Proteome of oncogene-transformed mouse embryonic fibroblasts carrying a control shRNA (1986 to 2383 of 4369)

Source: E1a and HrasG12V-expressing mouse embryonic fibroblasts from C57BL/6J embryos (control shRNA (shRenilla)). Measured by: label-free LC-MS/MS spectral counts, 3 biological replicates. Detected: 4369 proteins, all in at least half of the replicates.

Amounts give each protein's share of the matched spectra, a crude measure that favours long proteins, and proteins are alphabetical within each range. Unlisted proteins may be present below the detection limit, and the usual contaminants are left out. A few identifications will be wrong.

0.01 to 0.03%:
Envelope protein (A0A0A0U6W1); Angio-associated migratory cell protein (Aamp) [J3QN89]; Abl interactor 1 (Abi1) [Q8CBW3]; BRISC complex subunit Abraxas 2 (Abraxas2) [Q3TCJ1]; Medium-chain specific acyl-CoA dehydrogenase, mitochondrial (Acadm) [P45952]; Medium-chain acyl-CoA ligase ACSF2, mitochondrial (Acsf2) [Q8VCW8]; Actin-related protein 10 (Actr10) [Q9QZB7]; Aminoacylase-1 (Acy1) [Q99JW2]; Acylphosphatase-1 (Acyp1) [P56376]; 2-aminoethanethiol dioxygenase (Ado) [Q6PDY2]; Arf-GAP domain and FG repeat-containing protein 1 (Agfg1) [Q8K2K6]; Activator of 90 kDa heat shock protein ATPase homolog 2 (Ahsa2) [Q8N9S3]; GTP:AMP phosphotransferase AK3, mitochondrial (Ak3) [Q9WTP7]; A-kinase anchor protein 10, mitochondrial (Akap10) [O88845]; 1,5-anhydro-D-fructose reductase (Akr1e2) [Q9DCT1]; CD166 antigen (Alcam) [Q61490].
Anaphase-promoting complex subunit 4 (Anapc4) [Q91W96]; Acidic leucine-rich nuclear phosphoprotein 32 family member B (Anp32b) [Q9EST5]; AP-1 complex subunit sigma-1A (Ap1s1) [P61967]; Serine/threonine-protein kinase A-Raf (Araf) [P04627]; Brefeldin A-inhibited guanine nucleotide-exchange protein 1 (Arfgef1) [G3X9K3]; Rho GTPase-activating protein 17 (Arhgap17) [Q3UIA2]; Actin-related protein 2/3 complex subunit 1A (Arpc1a) [Q9R0Q6]; Actin-related protein 2/3 complex subunit 5 (Arpc5) [Q9CPW4]; Arpin (Arpin) [Q9D0A3]; cAMP-regulated phosphoprotein 19 (Arpp19) [P56212]; Ubiquitin-like-conjugating enzyme ATG3 (Atg3) [Q9CPX6]; Sodium/potassium-transporting ATPase subunit beta-3 (Atp1b3) [P97370]; ATP synthase peripheral stalk subunit d, mitochondrial (Atp5pd) [Q9DCX2]; ATP synthase peripheral stalk subunit F6, mitochondrial (Atp5pf) [P97450]; V-type proton ATPase subunit d 1 (Atp6v0d1) [P51863]; BAG family molecular chaperone regulator 1 (Bag1) [Q60739].
BCLAF1 and THRAP3 family member 3 (Bclaf3) [A2AG58]; UPF0696 protein C11orf68 homolog (Bles03) [Q8VD62]; Flavin reductase (NADPH) (Blvrb) [Q923D2]; Basigin (Bsg) [P18572]; Transcription factor BTF3 homolog 4 (Btf3l4) [Q9CQH7]; eIF5-mimic protein 1 (Bzw2) [Q91VK1]; Calcium/calmodulin-dependent protein kinase type II subunit delta (Camk2d) [Q6PHZ2]; Core-binding factor subunit beta (Cbfb) [Q08024]; Cyclin-dependent kinase 12 (Cdk12) [Q14AX6]; Cyclin-dependent kinase inhibitor 1 (Cdkn1a) [P39689]; CCAAT/enhancer-binding protein zeta (Cebpz) [P53569]; Cilia- and flagella-associated protein 36 (Cfap36) [Q8C6E0]; MICOS complex subunit Mic19 (Chchd3) [Q9CRB9]; Rab proteins geranylgeranyltransferase component A 1 (Chm) [Q9QXG2]; Charged multivesicular body protein 1a (Chmp1a) [Q921W0]; Chromosome transmission fidelity protein 18 homolog (Chtf18) [Q8BIW9].
Cytosolic iron-sulfur assembly component 2B (Ciao2b) [Q9D187]; Putative lipid scramblase CLPTM1 (Clptm1) [Q8VBZ3]; Clathrin light chain A (Clta) [O08585]; Clathrin light chain B (Cltb) [Q6IRU5]; Procollagen galactosyltransferase 1 (Colgalt1) [Q8K297]; COMM domain-containing protein 4 (Commd4) [Q9CQ02]; COP9 signalosome complex subunit 7a (Cops7a) [Q9CZ04]; COP9 signalosome complex subunit 8 (Cops8) [Q8VBV7]; Carboxypeptidase D (Cpd) [O89001]; Cytoplasmic polyadenylation element-binding protein 4 (Cpeb4) [Q7TN98]; Peroxisomal carnitine O-octanoyltransferase (Crot) [Q9DC50]; Cartilage-associated protein (Crtap) [Q9CYD3]; Casein kinase I isoform delta (Csnk1d) [Q9DC28]; RNA polymerase II subunit A C-terminal domain phosphatase (Ctdp1) [Q7TSG2]; Cathepsin Z (Ctsz) [Q9WUU7]; Spliceosome-associated protein CWC27 homolog (Cwc27) [Q3TKY6].
Cytochrome P450 20A1 (Cyp20a1) [Q8BKE6]; CXXC motif containing zinc binding protein (Czib) [Q8BHG2]; Acyl-CoA-binding protein (Dbi) [P31786]; Dynactin subunit 3 (Dctn3) [Q9Z0Y1]; DCN1-like protein 5 (Dcun1d5) [Q9CXV9]; ATP-dependent RNA helicase DDX24 (Ddx24) [Q9ESV0]; ATP-dependent RNA helicase DDX51 (Ddx51) [Q6P9R1]; Probable ATP-dependent RNA helicase DDX56 (Ddx56) [Q9D0R4]; Deoxyribose-phosphate aldolase (Dera) [Q91YP3]; Deoxyhypusine synthase (Dhps) [Q3TXU5]; ATP-dependent RNA helicase DHX8 (Dhx8) [A2A4P0]; Death-inducer obliterator 1 (Dido1) [Q8C9B9]; Dihydrolipoyllysine-residue acetyltransferase component of pyruvate dehydrogenase complex, mitochondrial (Dlat) [Q8BMF4]; Disks large-associated protein 5 (Dlgap5) [Q8K4R9]; Dynein axonemal assembly factor 10 (Dnaaf10) [Q8BGF3]; DnaJ homolog subfamily C member 9 (Dnajc9) [Q91WN1].
5-hydroxymethyl-dUMP N-hydrolase (Dnph1) [Q80VJ3]; Protein dpy-30 homolog (Dpy30) [Q99LT0]; D-aminoacyl-tRNA deacylase 2 (Dtd2) [Q8BHA3]; Denticleless protein homolog (Dtl) [Q3TLR7]; Thymidylate kinase (Dtymk) [P97930]; Cytoplasmic dynein 2 heavy chain 1 (Dync2h1) [Q45VK7]; Protein ecdysoneless homolog (Ecd) [Q9CS74]; Enoyl-CoA hydratase, mitochondrial (Echs1) [Q8BH95]; Endothelial differentiation-related factor 1 (Edf1) [Q9JMG1]; EF-hand domain-containing protein D2 (Efhd2) [Q9D8Y0]; Interferon-induced, double-stranded RNA-activated protein kinase (Eif2ak2) [Q03963]; Translation initiation factor eIF2B subunit alpha (Eif2b1) [Q99LC8]; Eukaryotic translation initiation factor 2D (Eif2d) [Q61211]; Eukaryotic initiation factor 4A-II (Eif4a2) [P10630]; EARP and GARP complex-interacting protein 1 (Eipr1) [Q8K0G5]; Engulfment and cell motility protein 2 (Elmo2) [Q8BHL5].
ER membrane protein complex subunit 2 (Emc2) [Q9CRD2]; Ribosomal RNA small subunit methyltransferase NEP1 (Emg1) [O35130]; Echinoderm microtubule-associated protein-like 2 (Eml2) [Q7TNG5]; EGF domain-specific O-linked N-acetylglucosamine transferase (Eogt) [Q8BYW9]; Histone acetyltransferase p300 (Ep300) [B2RWS6]; Band 4.1-like protein 3 (Epb41l3) [Q9WV92]; Epidermal growth factor receptor kinase substrate 8 (Eps8) [Q08509]; Endoplasmic reticulum-Golgi intermediate compartment protein 1 (Ergic1) [Q9DC16]; Erlin-2 (Erlin2) [Q8BFZ9]; Endoplasmic reticulum resident protein 29 (Erp29) [P57759]; ESF1 homolog (Esf1) [Q3V1V3]; Exocyst complex component 2 (Exoc2) [Q9D4H1]; Exocyst complex component 7 (Exoc7) [O35250]; Exosome complex component CSL4 (Exosc1) [Q9DAA6]; Exosome complex component RRP41 (Exosc4) [Q921I9]; Exosome complex component RRP46 (Exosc5) [Q9CRA8].
Exosome complex component MTR3 (Exosc6) [Q8BTW3]; FAS-associated factor 1 (Faf1) [P54731]; Ubiquitin-like FUBI-ribosomal protein eS30 fusion protein (Fau) [P62862]; F-box only protein 22 (Fbxo22) [Q78JE5]; F-box/WD repeat-containing protein 8 (Fbxw8) [Q8BIA4]; L-fucose kinase (Fcsk) [Q7TMC8]; Pre-mRNA 3'-end-processing factor FIP1 (Fip1l1) [Q9D824]; Mitochondrial fission 1 protein (Fis1) [Q9CQ92]; Flotillin-2 (Flot2) [Q60634]; Fibronectin (Fn1) [P11276]; Protein farnesyltransferase/geranylgeranyltransferase type-1 subunit alpha (Fnta) [Q61239]; Protein FRG1 (Frg1) [P97376]; GA-binding protein alpha chain (Gabpa) [Q00422]; Golgi to ER traffic protein 4 homolog (Get4) [Q9D1H7]; FAD-linked sulfhydryl oxidase ALR (Gfer) [P56213]; Glycerol kinase (Gk) [Q64516].
Glia maturation factor beta (Gmfb) [Q9CQI3]; Mannose-1-phosphate guanylyltransferase catalytic subunit beta (Gmppb) [Q8BTZ7]; Guanine nucleotide-binding protein subunit alpha-11 (Gna11) [P21278]; Glucosamine-6-phosphate deaminase 1 (Gnpda1) [O88958]; Glucosamine 6-phosphate N-acetyltransferase (Gnpnat1) [Q9JK38]; Golgin subfamily A member 5 (Golga5) [Q9QYE6]; Golgi phosphoprotein 3 (Golph3) [Q9CRA5]; Glycerol-3-phosphate dehydrogenase 1-like protein (Gpd1l) [Q3ULJ0]; Phospholipid hydroperoxide glutathione peroxidase GPX4 (Gpx4) [O70325]; GrpE protein homolog 1, mitochondrial (Grpel1) [Q99LP6]; G-rich sequence factor 1 (Grsf1) [Q8C5Q4]; Glycogen synthase kinase-3 alpha (Gsk3a) [Q2NL51]; Glycogen [starch] synthase, muscle (Gys1) [Q9Z1E4]; Hydroxyacyl-coenzyme A dehydrogenase, mitochondrial (Hadh) [Q61425]; HAUS augmin-like complex subunit 1 (Haus1) [Q8BHX1]; HAUS augmin-like complex, subunit 6 (Haus6) [Q6NV99].
Holocytochrome c-type synthase (Hccs) [P53702]; Histone deacetylase 2 (Hdac2) [P70288]; Haloacid dehalogenase-like hydrolase domain-containing protein 2 (Hdhd2) [Q3UGR5]; Huntingtin-interacting protein 1-related protein (Hip1r) [Q9JKY5]; High mobility group protein HMG-I/HMG-Y (Hmga1) [P17095]; Protein Hook homolog 3 (Hook3) [Q8BUK6]; 17S U2 SnRNP complex component HTATSF1 (Htatsf1) [Q8BGC0]; Serine protease HTRA2, mitochondrial (Htra2) [Q9JIY5]; Interferon-induced transmembrane protein 3 (Ifitm3) [Q9CQW9]; Inhibitor of nuclear factor kappa-B kinase subunit beta (Ikbkb) [O88351]; NF-kappa-B essential modulator (Ikbkg) [O88522]; Integrator complex subunit 1 (Ints1) [Q6P4S8]; Integrator complex subunit 13 (IntS13) [Q8QZV7]; Integrator complex subunit 14 (Ints14) [Q8R3P6]; IQ calmodulin-binding motif-containing protein 1 (Iqcb1) [Q8BP00]; Integrin alpha-5 (Itga5) [P11688].
Inositol 1,4,5-trisphosphate-gated calcium channel ITPR3 (Itpr3) [P70227]; Isovaleryl-CoA dehydrogenase, mitochondrial (Ivd) [Q9JHI5]; Protein IWS1 homolog (Iws1) [Q8C1D8]; Histone acetyltransferase KAT7 (Kat7) [Q5SVQ0]; E3 ubiquitin-protein ligase KCMF1 (Kcmf1) [Q80UY2]; Lysine-specific demethylase 5C (Kdm5c) [P41230]; Kinesin-like protein KIF21A (Kif21a) [Q9QXL2]; KIF-binding protein (Kifbp) [Q6ZPU9]; DNA/RNA-binding protein KIN17 (Kin) [Q8K339]; Ragulator complex protein LAMTOR5 (Lamtor5) [Q9D1L9]; La-related protein 4B (Larp4b) [Q6A0A2]; Protein lin-7 homolog C (Lin7c) [O88952]; Lipoma-preferred partner homolog (Lpp) [Q8BFW7]; U6 snRNA-associated Sm-like protein LSm4 (Lsm4) [Q9QXA5]; Putative RNA-binding protein Luc7-like 1 (Luc7l) [Q9CYI4]; Mitotic spindle assembly checkpoint protein MAD2A (Mad2l1) [Q9Z1B5].
Melanoma-associated antigen D1 (Maged1) [Q9QYH6]; Mesencephalic astrocyte-derived neurotrophic factor (Manf) [Q9CXI5]; Amine oxidase [flavin-containing] A (Maoa) [Q64133]; Dual specificity mitogen-activated protein kinase kinase 2 (Map2k2) [Q63932]; Mitogen-activated protein kinase 14 (Mapk14) [P47811]; Mitogen-activated protein kinase 9 (Mapk9) [Q9WTU6]; MAP kinase-activated protein kinase 2 (Mapkapk2) [P49138]; Microtubule-associated protein RP/EB family member 3 (Mapre3) [Q6PER3]; Methionine adenosyltransferase 2 subunit beta (Mat2b) [Q99LB6]; Mediator of RNA polymerase II transcription subunit 14 (Med14) [A2ABV5]; Mediator of RNA polymerase II transcription subunit 15 (Med15) [Q924H2]; Macrophage migration inhibitory factor (Mif) [P34884]; Multiple myeloma tumor-associated protein 2 homolog (Mmtag2) [Q99LX5]; CDK-activating kinase assembly factor MAT1 (Mnat1) [P51949]; Mortality factor 4-like protein 2 (Morf4l2) [Q9R0Q4]; Mannose-6-phosphate isomerase (Mpi) [Q924M7].
MAGUK p55 subfamily member 7 (Mpp7) [Q8BVD5]; Large ribosomal subunit protein bL12m (Mrpl12) [Q9DB15]; Large ribosomal subunit protein mL37 (Mrpl37) [Q921S7]; Small ribosomal subunit protein mS34 (Mrps34) [Q9JIK9]; Metastasis-associated protein MTA3 (Mta3) [Q924K8]; Methionine synthase (Mtr) [A6H5Y3]; Methionine synthase reductase (Mtrr) [Q8C1A3]; c-Myc-binding protein (Mycbp) [Q9EQS3]; Unconventional myosin-XVIIIa (Myo18a) [Q9JMH9]; Unconventional myosin-Id (Myo1d) [Q5SYD0]; Nibrin (Nbn) [Q9R207]; Condensin-2 complex subunit D3 (Ncapd3) [Q6ZQK0]; Condensin-2 complex subunit G2 (Ncapg2) [Q6DFV1]; NADH dehydrogenase [ubiquinone] 1 alpha subcomplex subunit 10, mitochondrial (Ndufa10) [Q99LC3]; NADH dehydrogenase [ubiquinone] 1 beta subcomplex subunit 10 (Ndufb10) [Q9DCS9]; NADH dehydrogenase [ubiquinone] iron-sulfur protein 2, mitochondrial (Ndufs2) [Q91WD5].
NADH dehydrogenase [ubiquinone] iron-sulfur protein 8, mitochondrial (Ndufs8) [Q8K3J1]; NADH dehydrogenase [ubiquinone] flavoprotein 2, mitochondrial (Ndufv2) [Q9D6J6]; Neurofilament light polypeptide (Nefl) [P08551]; Negative elongation factor E (Nelfe) [P19426]; Neudesin (Nenf) [Q9CQ45]; Neurofibromin (Nf1) [Q04690]; Na(+)/H(+) exchange regulatory cofactor NHE-RF2 (Nherf2) [Q9JHL1]; NHL repeat-containing protein 2 (Nhlrc2) [Q8BZW8]; MKI67 FHA domain-interacting nucleolar phosphoprotein (Nifk) [Q91VE6]; 60S ribosome subunit biogenesis protein NIP7 homolog (Nip7) [Q9CXK8]; Nipped-B-like protein (Nipbl) [Q6KCD5]; Nischarin (Nisch) [Q80TM9]; Deaminated glutathione amidase (Nit1) [Q8VDK1]; Nucleolar protein 10 (Nol10) [Q5RJG1]; Nucleolar protein 8 (Nol8) [Q3UHX0]; Nucleolar protein 16 (Nop16) [Q9CPT5].
Ribosome biogenesis protein NOP53 (Nop53) [Q8BK35]; Nitric oxide synthase-interacting protein (Nosip) [Q9D6T0]; Nucleoplasmin-3 (Npm3) [Q9CPP0]; Neuroplastin (Nptn) [P97300]; Sterol-4-alpha-carboxylate 3-dehydrogenase, decarboxylating (Nsdhl) [Q9R1J0]; NudC domain-containing protein 2 (Nudcd2) [Q9CQ48]; Tudor-interacting repair regulator protein (Nudt16l1) [Q8VHN8]; Nuclear transport factor 2 (Nutf2) [P61971]; Osteoclast-stimulating factor 1 (Ostf1) [Q62422]; Esterase OVCA2 (Ovca2) [Q9D7E3]; Polyadenylate-binding protein 2 (Pabpn1) [Q8CCS6]; Phosphofurin acidic cluster sorting protein 1 (Pacs1) [Q8K212]; RNA polymerase II-associated factor 1 homolog (Paf1) [Q8K2T8]; Protein mono-ADP-ribosyltransferase PARP3 (Parp3) [Q3ULW8]; PRKC apoptosis WT1 regulator protein (Pawr) [Q925B0]; Protein PBDC1 (Pbdc1) [Q9D0B6].
Lymphokine-activated killer T-cell-originated protein kinase (Pbk) [Q9JJ78]; Pyruvate carboxylase, mitochondrial (Pc) [Q05920]; Pericentrin (Pcnt) [P48725]; Programmed cell death protein 4 (Pdcd4) [Q61823]; 3-phosphoinositide-dependent protein kinase 1 (Pdpk1) [Q9Z2A0]; Inactive tyrosine-protein kinase PEAK1 (Peak1) [Q69Z38]; Peroxisomal targeting signal 1 receptor (Pex5) [O09012]; Prefoldin subunit 1 (Pfdn1) [Q9CWM4]; Serine/threonine-protein phosphatase PGAM5, mitochondrial (Pgam5) [Q8BX10]; Membrane-associated progesterone receptor component 2 (Pgrmc2) [Q80UU9]; Pleckstrin homology-like domain family B member 1 (Phldb1) [Q6PDH0]; 14 kDa phosphohistidine phosphatase (Phpt1) [Q9DAK9]; Phosphatidylinositol 4-phosphate 3-kinase C2 domain-containing subunit alpha (Pik3c2a) [Q61194]; Peptidyl-prolyl cis-trans isomerase NIMA-interacting 1 (Pin1) [Q9QUR7]; Phosphatidylinositol 5-phosphate 4-kinase type-2 beta (Pip4k2b) [Q80XI4]; Phosphatidylinositol transfer protein alpha isoform (Pitpna) [P53810].
1-phosphatidylinositol 4,5-bisphosphate phosphodiesterase beta-3 (Plcb3) [P51432]; Phosphomannomutase 2 (Pmm2) [Q9Z2M7]; RNA-binding protein PNO1 (Pno1) [Q9CPS7]; DNA polymerase kappa (Polk) [Q9QUG2]; DNA-directed RNA polymerase I subunit RPA2 (Polr1b) [P70700]; DNA-directed RNA polymerase I subunit RPA49 (Polr1e) [Q8K202]; DNA-directed RNA polymerase I subunit RPA34 (Polr1g) [Q76KJ5]; DNA-directed RNA polymerase II subunit RPB3 (Polr2c) [P97760]; Inorganic pyrophosphatase 2, mitochondrial (Ppa2) [Q91VM9]; Phosphopantothenate--cysteine ligase (Ppcs) [Q8VDG5]; Peptidyl-prolyl cis-trans isomerase C (Ppic) [P30412]; Peptidyl-prolyl cis-trans isomerase E (Ppie) [Q9QZH3]; Peptidyl-prolyl cis-trans isomerase-like 1 (Ppil1) [Q9D0W5]; Peptidyl-prolyl cis-trans isomerase-like 3 (Ppil3) [Q9D6L8]; Protein phosphatase 1 regulatory subunit 14B (Ppp1r14b) [Q62084]; Phostensin (Ppp1r18) [Q8BQ30].
Serine/threonine-protein phosphatase 2A 56 kDa regulatory subunit alpha isoform (Ppp2r5a) [Q6PD03]; Polyglutamine-binding protein 1 (Pqbp1) [Q91VJ5]; Thioredoxin-dependent peroxide reductase, mitochondrial (Prdx3) [P20108]; 5'-AMP-activated protein kinase subunit beta-1 (Prkab1) [Q9R078]; Protein kinase C delta type (Prkcd) [P28867]; Protein kinase C iota type (Prkci) [Q62074]; Pre-mRNA-splicing factor 38A (Prpf38a) [Q4FK66]; Pre-mRNA-processing factor 39 (Prpf39) [Q8K2Z2]; Phosphoribosyl pyrophosphate synthase-associated protein 1 (Prpsap1) [Q9D0M1]; Proteasome activator complex subunit 4 (Psme4) [Q5SSW2]; Proteasome assembly chaperone 1 (Psmg1) [Q9JK23]; Polypyrimidine tract-binding protein 3 (Ptbp3) [Q8BHD7]; Small ribosomal subunit protein mS39 (Ptcd3) [Q14C51]; Prostaglandin reductase-3 (Ptgr3) [Q8BGC4]; Pumilio homolog 1 (Pum1) [Q80U78]; Pumilio homolog 3 (Pum3) [Q8BKS9].
Transcriptional activator protein Pur-alpha (Pura) [P42669]; Transcriptional regulator protein Pur-beta (Purb) [O35295]; Periodic tryptophan protein 1 homolog (Pwp1) [Q99LL5]; Peroxidasin homolog (Pxdn) [Q3UQ28]; Peptidyl-prolyl cis-trans isomerase (Q3UWH9); Protein Njmu-R1 (Q9CYI0); Queuine tRNA-ribosyltransferase accessory subunit 2 (Qtrt2) [B8ZXI1]; Ras-related protein Rab-10 (Rab10) [P61027]; Geranylgeranyl transferase type-2 subunit beta (Rabggtb) [P53612]; Ran-binding protein 10 (Ranbp10) [Q6VN19]; Ran-binding protein 9 (Ranbp9) [P69566]; Retinoblastoma-binding protein 5 (Rbbp5) [Q8BX09]; E3 ubiquitin-protein ligase RBBP6 (Rbbp6) [P97868]; Probable RNA-binding protein 19 (Rbm19) [Q8R3C6]; RNA-binding protein 26 (Rbm26) [Q6NZN0]; RNA-binding protein 27 (Rbm27) [Q5SFM8].
RNA-binding motif, single-stranded-interacting protein 2 (Rbms2) [Q8VC70]; Ras and Rab interactor 1 (Rin1) [Q921Q7]; Ribosomal oxygenase 2 (Riox2) [Q8CD15]; mRNA-capping enzyme (Rngtt) [O55236]; RNA-binding protein with serine-rich domain 1 (Rnps1) [Q99M28]; Large ribosomal subunit protein uL15 (Rpl27a) [P14115]; Large ribosomal subunit protein eL43 (Rpl37a) [P61514]; Large ribosomal subunit protein eL38 (Rpl38) [Q9JJI8]; Large ribosomal subunit protein uL30-like 1 (Rpl7l1) [Q9D8M4]; Small ribosomal subunit protein uS19 (Rps15) [P62843]; Small ribosomal subunit protein eS25 (Rps25) [P62852]; Ras-related protein R-Ras2 (Rras2) [P62071]; U3 small nucleolar RNA-interacting protein 2 (Rrp9) [Q91WM3]; Reticulon-3 (Rtn3) [Q9ES97]; Histone deacetylase complex subunit SAP18 (Sap18b) [E9Q317]; Protein strawberry notch homolog 1 (Sbno1) [Q689Z5].
Secernin-2 (Scrn2) [Q8VCA8]; Swi5-dependent recombination DNA repair protein 1 homolog (Sfr1) [Q8BP27]; Protein Shroom2 (Shroom2) [A2ALU4]; Shootin-1 (Shtn1) [Q8K2Q9]; Paired amphipathic helix protein Sin3a (Sin3a) [Q60520]; Monocarboxylate transporter 1 (Slc16a1) [P53986]; Mitochondrial dicarboxylate carrier (Slc25a10) [Q9QZD8]; Large neutral amino acids transporter small subunit 1 (Slc7a5) [Q9Z127]; Ribosome biogenesis protein SLX9 homolog (Slx9) [P58468]; SWI/SNF-related matrix-associated actin-dependent regulator of chromatin subfamily D member 2 (Smarcd2) [Q99JR8]; Sphingomyelin phosphodiesterase 4 (Smpd4) [Q6ZPR5]; Protein-lysine N-trimethyltransferase SMYD5 (Smyd5) [Q3TYX3]; Synaptosomal-associated protein 29 (Snap29) [Q9ERB0]; Vacuolar-sorting protein SNF8 (Snf8) [Q9CZ28]; U2 small nuclear ribonucleoprotein B'' (Snrpb2) [Q9CQI7]; Small nuclear ribonucleoprotein Sm D2 (Snrpd2) [P62317].
SPARC (Sparc) [P07214]; Proto-oncogene tyrosine-protein kinase Src (Src) [P05480]; Serine and arginine-rich splicing factor 11 (Srsf11) [E9Q6E5]; Serine/arginine-rich splicing factor 7 (Srsf7) [Q8BL97]; Signal transducing adapter molecule 1 (Stam) [P70297]; Signal transducing adapter molecule 2 (Stam2) [O88811]; Double-stranded RNA-binding protein Staufen homolog 2 (Stau2) [Q8CJ67]; Stromal interaction molecule 1 (Stim1) [P70302]; CST complex subunit STN1 (Stn1) [Q8K2X3]; Dolichyl-diphosphooligosaccharide--protein glycosyltransferase subunit STT3A (Stt3a) [P46978]; TAF15 RNA polymerase II, TATA box binding protein (TBP)-associated factor (Taf15) [Q8BQ46]; Serine/threonine-protein kinase TAO1 (Taok1) [Q5F2E8]; RISC-loading complex subunit TARBP2 (Tarbp2) [P97473]; Tubulin-folding cofactor B (Tbcb) [Q9D1E6]; Tubulin-specific chaperone C (Tbcc) [Q8VCN9]; Tubulin-specific chaperone E (Tbce) [Q8CIV8].
Transcription elongation factor A protein-like 3 (Tceal3) [Q8R0A5]; Very-long-chain enoyl-CoA reductase (Tecr) [Q9CY27]; TFG protein (Tfg) [Q9Z1A1]; THO complex subunit 7 homolog (Thoc7) [Q7TMY4]; Mitochondrial import inner membrane translocase subunit Tim13 (Timm13) [P62075]; Triokinase/FMN cyclase (Tkfc) [Q8VC30]; Transmembrane 9 superfamily member 2 (Tm9sf2) [P58021]; Transmembrane 9 superfamily member 4 (Tm9sf4) [Q8BH24]; Transmembrane emp24 domain-containing protein 10 (Tmed10) [Q9D1D4]; Transmembrane emp24 domain-containing protein 7 (Tmed7) [D3YZZ5]; Transmembrane protein 214 (Tmem214) [Q8BM55]; Transmembrane protein 43 (Tmem43) [Q9DBS1]; Toll-interacting protein (Tollip) [Q9QZ06]; Target of Myb1 membrane trafficking protein (Tom1) [O88746]; Mitochondrial import receptor subunit TOM22 homolog (Tomm22) [Q9CPQ3]; Torsin-1B (Tor1b) [Q9ER41].
Tumor protein D52 (Tpd52) [Q62393]; Triple functional domain protein (Trio) [Q0KL02]; Cdc42-interacting protein 4 (Trip10) [Q8CJ53]; tRNA (uracil-5-)-methyltransferase homolog A (Trmt2a) [Q8BNV1]; Tubulin beta-4B chain (Tubb4b) [P68372]; Terminal uridylyltransferase 4 (Tut4) [B2RX14]; Thioredoxin domain-containing protein 17 (Txndc17) [Q9CQM5]; Ubiquitin-like modifier-activating enzyme 5 (Uba5) [Q8VE47]; Ubiquitin-conjugating enzyme E2 C (Ube2c) [Q9D1C1]; Ubiquitin-conjugating enzyme E2 variant 2 (Ube2v2) [Q9D2M8]; Ubiquitin-like protein 4A (Ubl4a) [P21126]; Ubiquilin-4 (Ubqln4) [Q99NB8]; UBX domain-containing protein 7 (Ubxn7) [Q6P5G6]; Uridine-cytidine kinase 2 (Uck2) [Q99PM9]; Regulator of nonsense transcripts 2 (Upf2) [A2AT37]; UPF3 regulator of nonsense transcripts homolog B (yeast) (Upf3b) [Q3ULL6].
Vesicle-associated membrane protein 3 (Vamp3) [P63024]; Vesicle-associated membrane protein 8 (Vamp8) [O70404]; Protein virilizer homolog (Virma) [A2AIV2]; Vacuolar protein-sorting-associated protein 25 (Vps25) [Q9CQ80]; Vam6/Vps39-like protein (Vps39) [Q8R5L3]; Vacuolar protein sorting-associated protein 41 homolog (Vps41) [Q5KU39]; Vacuolar protein sorting-associated protein 52 homolog (Vps52) [Q8C754]; Vacuolar protein sorting-associated protein VTA1 homolog (Vta1) [Q9CR26]; Wings apart-like protein homolog (Wapl) [Q65Z40]; Methylosome protein WDR77 (Wdr77) [Q99J09]; Exportin-4 (Xpo4) [Q9ESJ0]; Zinc finger CCCH domain-containing protein 4 (Zc3h4) [Q6ZPZ3]; BUB3-interacting and GLEBS motif-containing protein ZNF207 (Znf207) [Q9JMD0]; Zinc finger HIT domain-containing protein 2 (Znhit2) [Q9QY66].